NDUFA2 (NADH dehydrogenase [ubiquinone] 1 alpha subcomplex subunit 2) in Felis catus

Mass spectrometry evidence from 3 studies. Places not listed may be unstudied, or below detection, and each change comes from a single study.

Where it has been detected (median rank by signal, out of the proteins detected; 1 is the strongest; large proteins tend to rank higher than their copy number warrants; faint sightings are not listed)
• skeletal muscle: no. 340 of 2100 (1 study)
• heart: no. 330 of 530 (1 study)
• oocytes: no. 1000 of 3200 (1 study)